**Os02g0177900, Os02g0177900 protein, Oryza sativa**

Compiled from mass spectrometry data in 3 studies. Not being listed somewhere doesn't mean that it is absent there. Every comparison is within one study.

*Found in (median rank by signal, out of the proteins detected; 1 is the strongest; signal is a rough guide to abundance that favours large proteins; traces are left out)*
- leaf | no. 2500 of 7000 (2 studies, 2300 to 2700)
- seedling | no. 2000 of 4200 (1 study)
- seed | no. 3000 of 6000 (1 study)